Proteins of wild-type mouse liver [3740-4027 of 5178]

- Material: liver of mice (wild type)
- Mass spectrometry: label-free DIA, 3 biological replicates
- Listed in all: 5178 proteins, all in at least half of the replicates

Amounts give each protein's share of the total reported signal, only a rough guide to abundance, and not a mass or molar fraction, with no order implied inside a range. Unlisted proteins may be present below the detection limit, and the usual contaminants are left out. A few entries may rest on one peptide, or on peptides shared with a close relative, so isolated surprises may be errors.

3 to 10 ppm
symbol	protein name
Aak1	AP2-associated protein kinase 1
Abca1	Phospholipid-transporting ATPase ABCA1
Adprh	ADP-ribosylhydrolase ARH1
Ahctf1	Protein ELYS
Akt1s1	Proline-rich AKT1 substrate 1
Ankzf1	tRNA endonuclease ANKZF1
Arhgap35	Rho GTPase-activating protein 35
Arhgef7	Rho guanine nucleotide exchange factor 7
Ascc1	Activating signal cointegrator 1 complex subunit 1
Ate1	Arginyl-tRNA--protein transferase 1
Atpaf1	ATP synthase mitochondrial F1 complex assembly factor 1
B3gat3	Galactosylgalactosylxylosylprotein 3-beta-glucuronosyltransferase 3
B4galnt1	Beta-1,4 N-acetylgalactosaminyltransferase 1
B4gat1	Beta-1,4-glucuronyltransferase 1
Bak1	Bcl-2 homologous antagonist/killer
Baz1b	Tyrosine-protein kinase BAZ1B
Bckdk	Branched-chain alpha-ketoacid dehydrogenase kinase
Bin2/Bin1/Amph	Bridging integrator 2
Bmp2k	BMP-2-inducible protein kinase
Bola3	BolA-like protein 3
Bpgm	Bisphosphoglycerate mutase
C1galt1	Glycoprotein-N-acetylgalactosamine 3-beta-galactosyltransferase 1
Cab39l	Calcium-binding protein 39-like
Capn7	Calpain-7
Carm1	Histone-arginine methyltransferase CARM1
Carnmt1	Carnosine N-methyltransferase
Cars2	Probable cysteine--tRNA ligase, mitochondrial
Cbfb	Core-binding factor subunit beta
Ccdc127	Coiled-coil domain-containing protein 127
Ccdc6	Coiled-coil domain-containing protein 6
Ccnk	Cyclin-K
Cdk11b	Cyclin-dependent kinase 11B
Chmp1a	Charged multivesicular body protein 1a
Chmp2b	Charged multivesicular body protein 2b
Chmp6	Charged multivesicular body protein 6
Chmp7	Charged multivesicular body protein 7
Clasp1/Clasp2	CLIP-associating protein 1
Cmc2	COX assembly mitochondrial protein 2 homolog
Cmtm4	CKLF-like MARVEL transmembrane domain-containing protein 4
Cmtr1	Cap-specific mRNA (nucleoside-2'-O-)-methyltransferase 1
Cnot10	CCR4-NOT transcription complex subunit 10
Cnot3	CCR4-NOT transcription complex subunit 3
Cnp	2',3'-cyclic-nucleotide 3'-phosphodiesterase
Cog1	Conserved oligomeric Golgi complex subunit 1
Cog2	Conserved oligomeric Golgi complex subunit 2
Col1a1	Collagen alpha-1(I) chain
Col1a2	Collagen alpha-2(I) chain
Commd10	COMM domain-containing protein 10
Coq10b	Coenzyme Q-binding protein COQ10 homolog B, mitochondrial
Cpeb2	Cytoplasmic polyadenylation element-binding protein 2
Cpsf7	Cleavage and polyadenylation specificity factor subunit 7
Crip1	Cysteine-rich protein 1
Crnkl1	Crooked neck-like protein 1
Csrp1	Cysteine and glycine-rich protein 1
Csrp2	Cysteine and glycine-rich protein 2
Cstf3	Cleavage stimulation factor subunit 3
Cyb5r1	NADH-cytochrome b5 reductase 1
Cyba	Cytochrome b-245 light chain
Cybb	NADPH oxidase 2
Cyp2j6	Cytochrome P450 2J6
Cyp2u1	Cytochrome P450 2U1
Cyth1	Cytohesin-1
Dctn3	Dynactin subunit 3
Dcun1d2/Dcun1d1	DCN1-like protein 2
Defa20	Alpha-defensin 20
Dipk2a	Divergent protein kinase domain 2A
Dnajc10	DnaJ homolog subfamily C member 10
Dnajc5	DnaJ homolog subfamily C member 5
Dpagt1	UDP-N-acetylglucosamine--dolichyl-phosphate N-acetylglucosaminephosphotransferase
Dpm3	Dolichol-phosphate mannosyltransferase subunit 3
Elmo3	Engulfment and cell motility protein 3
Elovl1	Very long chain fatty acid elongase 1
Emd	Emerin
Enpp3	Ectonucleotide pyrophosphatase/phosphodiesterase family member 3
Exoc1	Exocyst complex component 1
Exoc2	Exocyst complex component 2
Exoc3	Exocyst complex component 3
Exoc4	Exocyst complex component 4
Exoc5	Exocyst complex component 5
Exosc2	Exosome complex component RRP4
Exosc4	Exosome complex component RRP41
Exosc6	Exosome complex component MTR3
Exosc7	Exosome complex exonuclease RRP42
Exosc9	Exosome complex component RRP45
Fam83h	Protein FAM83H
Fastkd2	FAST kinase domain-containing protein 2, mitochondrial
Fbln1	Fibulin-1
Fbxo21	F-box only protein 21
Fbxo7	F-box only protein 7
Fgf1	Fibroblast growth factor 1
Fnta	Protein farnesyltransferase/geranylgeranyltransferase type-1 subunit alpha
Fyco1	FYVE and coiled-coil domain-containing protein 1
Ganc	Neutral alpha-glucosidase C
Gbp2	Guanylate-binding protein 2
Gbp6/Gbp3/Gbp7	Guanylate-binding protein 6
Gbp7	Guanylate-binding protein 7
Gimd1	GTPase IMAP family member GIMD1
Gmds	GDP-mannose 4,6 dehydratase
Golga5	Golgin subfamily A member 5
Gtpbp4	GTP-binding protein 4
Gucy1b1	Guanylate cyclase soluble subunit beta-1
Guf1	Translation factor Guf1, mitochondrial
Heatr3	HEAT repeat-containing protein 3
Heatr5b	HEAT repeat-containing protein 5B
Hfe	Hereditary hemochromatosis protein homolog
Hmgcr	3-hydroxy-3-methylglutaryl-coenzyme A reductase
Hmgn2	Non-histone chromosomal protein HMG-17
Hmox1	Heme oxygenase 1
Hsdl1	Inactive hydroxysteroid dehydrogenase-like protein 1
Htatsf1	17S U2 SnRNP complex component HTATSF1
Igfbp4	Insulin-like growth factor-binding protein 4
Ilkap	Integrin-linked kinase-associated serine/threonine phosphatase 2C
Inhbc	Inhibin beta C chain
Inpp5b	Type II inositol 1,4,5-trisphosphate 5-phosphatase
Itga2b	Integrin alpha-IIb
Itga3	Integrin alpha-3
Itgav	Integrin alpha-V
Kcmf1	E3 ubiquitin-protein ligase KCMF1
Klc1/Klc4	Kinesin light chain 1
Kptn	KICSTOR complex protein kaptin
Lamb1	Laminin subunit beta-1
Ldlrap1	Low density lipoprotein receptor adapter protein 1
Limd1	LIM domain-containing protein 1
Lipe	Hormone-sensitive lipase
Llgl2	LLGL scribble cell polarity complex component 2
Lnpep	Leucyl-cystinyl aminopeptidase
Maco1	Macoilin
Map3k20	Mitogen-activated protein kinase kinase kinase 20
Marchf6	E3 ubiquitin-protein ligase MARCHF6
Marcks	Myristoylated alanine-rich C-kinase substrate
Masp2	Mannan-binding lectin serine protease 2
Mcrip2	MAPK regulated corepressor interacting protein 2
Meak7	MTOR-associated protein MEAK7
Mettl13	eEF1A lysine and N-terminal methyltransferase
Mib1	E3 ubiquitin-protein ligase MIB1
Mindy3	Ubiquitin carboxyl-terminal hydrolase MINDY-3
Mprip	Myosin phosphatase Rho-interacting protein
Mrpl48	Large ribosomal subunit protein mL48
Msr1	Macrophage scavenger receptor types I and II
Myo1g/Myo1d	Unconventional myosin-Ig
Naa30	N-alpha-acetyltransferase 30
Nagpa	N-acetylglucosamine-1-phosphodiester alpha-N-acetylglucosaminidase
Ncoa5	Nuclear receptor coactivator 5
Ndst1	Bifunctional heparan sulfate N-deacetylase/N-sulfotransferase 1
Ngp	Neutrophilic granule protein
Nmt2	Glycylpeptide N-tetradecanoyltransferase 2
Nop16	Nucleolar protein 16
Nostrin	Nostrin
Nufip2	FMR1-interacting protein NUFIP2
Numbl/Numb	Numb-like protein
Nup133	Nuclear pore complex protein Nup133
Nup160	Nuclear pore complex protein Nup160
Nup35	Nucleoporin NUP35
Nup43	Nucleoporin Nup43
Oard1	ADP-ribose glycohydrolase OARD1
Ocln	Occludin
Oga	Protein O-GlcNAcase
Ogfod3	2-oxoglutarate and iron-dependent oxygenase domain-containing protein 3
Ogfr	Opioid growth factor receptor
Ormdl2	ORM1-like protein 2
P01631	Ig kappa chain V-II region 26-10
P01644	Ig kappa chain V-V region HP R16.7
Parp14	Protein mono-ADP-ribosyltransferase PARP14
Parp3	Protein mono-ADP-ribosyltransferase PARP3
Pde3b	cGMP-inhibited 3',5'-cyclic phosphodiesterase 3B
Pes1	Pescadillo homolog
Phactr4	Phosphatase and actin regulator 4
Phka1	Phosphorylase b kinase regulatory subunit alpha, skeletal muscle isoform
Pik3r1	Phosphatidylinositol 3-kinase regulatory subunit alpha
Pip4k2b	Phosphatidylinositol 5-phosphate 4-kinase type-2 beta
Pip4k2c	Phosphatidylinositol 5-phosphate 4-kinase type-2 gamma
Plcb3	1-phosphatidylinositol 4,5-bisphosphate phosphodiesterase beta-3
Plpp6	Polyisoprenoid diphosphate/phosphate phosphohydrolase PLPP6
Plscr3	Phospholipid scramblase 3
Poglut1	Protein O-glucosyltransferase 1
Poldip3	Polymerase delta-interacting protein 3
Polr2g	DNA-directed RNA polymerase II subunit RPB7
Ppan	Suppressor of SWI4 1 homolog
Ppfibp1	Liprin-beta-1
Ppp1r21	Protein phosphatase 1 regulatory subunit 21
Ppp1r3b	Protein phosphatase 1 regulatory subunit 3B
Ppp2r2d	Serine/threonine-protein phosphatase 2A 55 kDa regulatory subunit B delta isoform
Ppp4r1	Serine/threonine-protein phosphatase 4 regulatory subunit 1
Ppp4r2	Serine/threonine-protein phosphatase 4 regulatory subunit 2
Prkd3	Serine/threonine-protein kinase D3
Proc	Vitamin K-dependent protein C
Prorsd1	Prolyl-tRNA synthetase associated domain-containing protein 1
Prpf3	U4/U6 small nuclear ribonucleoprotein Prp3
Prpf38b	Pre-mRNA-splicing factor 38B
Ptgr1	Prostaglandin reductase 1
Ptprk	Receptor-type tyrosine-protein phosphatase kappa
Pum1	Pumilio homolog 1
Pwp2	Periodic tryptophan protein 2 homolog
Pyroxd2	Pyridine nucleotide-disulfide oxidoreductase domain-containing protein 2
Q6PIU9	Uncharacterized protein FLJ45252 homolog
Qrsl1	Glutamyl-tRNA(Gln) amidotransferase subunit A, mitochondrial
Qsox1	Sulfhydryl oxidase 1
Rab3a	Ras-related protein Rab-3A
Rab4b	Ras-related protein Rab-4B
Rae1	mRNA export factor
Ranbp10	Ran-binding protein 10
Rbm12b2	RNA-binding protein 12B-B
Rbm42	RNA-binding protein 42
Rin3	Ras and Rab interactor 3
Rnf185	E3 ubiquitin-protein ligase RNF185
Rock2	Rho-associated protein kinase 2
Rpf2	Ribosome production factor 2 homolog
Rps6ka3	Ribosomal protein S6 kinase alpha-3
Rptor	Regulatory-associated protein of mTOR
Rrp12	RRP12-like protein
Rrp9	U3 small nucleolar RNA-interacting protein 2
RtcA	RNA 3'-terminal phosphate cyclase
Rxra	Retinoic acid receptor RXR-alpha
S100a11	Protein S100-A11
Scaf4	SR-related and CTD-associated factor 4
Scfd2	Sec1 family domain-containing protein 2
Sec11c	Signal peptidase complex catalytic subunit SEC11C
Sema4g	Semaphorin-4G
Serpina6	Corticosteroid-binding globulin
Serpinf1	Pigment epithelium-derived factor
Sh3gl1	Endophilin-A2
Shc1	SHC-transforming protein 1
Slc10a5	Sodium/bile acid cotransporter 5
Slc16a10	Monocarboxylate transporter 10
Slc30a9	Proton-coupled zinc antiporter SLC30A9, mitochondrial
Slc38a10	Solute carrier family 38 member 10
Smarca4	SWI/SNF-related matrix-associated actin-dependent regulator of chromatin subfamily A member 4
Smchd1	Structural maintenance of chromosomes flexible hinge domain-containing protein 1
Smim20	Small integral membrane protein 20
Snrpb2	U2 small nuclear ribonucleoprotein B''
Snx24	Sorting nexin-24
Snx7	Sorting nexin-7
St3gal5	Lactosylceramide alpha-2,3-sialyltransferase
St6gal1	Beta-galactoside alpha-2,6-sialyltransferase 1
Stk16	Serine/threonine-protein kinase 16
Sult1c2	Sulfotransferase 1C2
Sumf1	Formylglycine-generating enzyme
Sumf2	Inactive C-alpha-formylglycine-generating enzyme 2
Sun2	SUN domain-containing protein 2
Supt4h1a/Supt4h1b	Transcription elongation factor SPT4-A
Sympk	Symplekin
Syvn1	E3 ubiquitin-protein ligase synoviolin
Tacc1	Transforming acidic coiled-coil-containing protein 1
Tax1bp3	Tax1-binding protein 3
Tbc1d10a	TBC1 domain family member 10A
Tbc1d13	TBC1 domain family member 13
Tbcc	Tubulin-specific chaperone C
TCAIM	T-cell activation inhibitor, mitochondrial
Thoc1	THO complex subunit 1
Tmem177	Transmembrane protein 177
Tmem259	Membralin
Tmem41a	Transmembrane protein 41A
Tmprss6	Transmembrane protease serine 6
Tnc	Tenascin
Tomm20	Mitochondrial import receptor subunit TOM20 homolog
Trappc12	Trafficking protein particle complex subunit 12
Trappc2l	Trafficking protein particle complex subunit 2-like protein
Trim56	E3 ubiquitin-protein ligase TRIM56
Ttc9c	Tetratricopeptide repeat protein 9C
Ttyh2	Protein tweety homolog 2
Tyw1	S-adenosyl-L-methionine-dependent tRNA 4-demethylwyosine synthase TYW1
Ube2a	Ubiquitin-conjugating enzyme E2 A
Ube3c	Ubiquitin-protein ligase E3C
Ubl4a	Ubiquitin-like protein 4A
Ubr2	E3 ubiquitin-protein ligase UBR2
Ubr3	E3 ubiquitin-protein ligase UBR3
Ubxn6	UBX domain-containing protein 6
Ubxn7	UBX domain-containing protein 7
Uckl1	Uridine-cytidine kinase-like 1
Usp46	Ubiquitin carboxyl-terminal hydrolase 46
Vasp	Vasodilator-stimulated phosphoprotein
Vps11	Vacuolar protein sorting-associated protein 11 homolog
Vps13a	Intermembrane lipid transfer protein VPS13A
Vps51	Vacuolar protein sorting-associated protein 51 homolog
Vrk3	Serine/threonine-protein kinase VRK3
Vti1b	Vesicle transport through interaction with t-SNAREs homolog 1B
Washc2	WASH complex subunit 2
Washc3	WASH complex subunit 3
Wbp11	WW domain-binding protein 11
Wdr26	WD repeat-containing protein 26
Wdr82	WD repeat-containing protein 82
Xpo5	Exportin-5
Yif1a	Protein YIF1A
Ythdc2	3'-5' RNA helicase YTHDC2
Zc3h11a	Zinc finger CCCH domain-containing protein 11A
Zfand2b	AN1-type zinc finger protein 2B
Zfyve21	Zinc finger FYVE domain-containing protein 21
Zzef1	Zinc finger ZZ-type and EF-hand domain-containing protein 1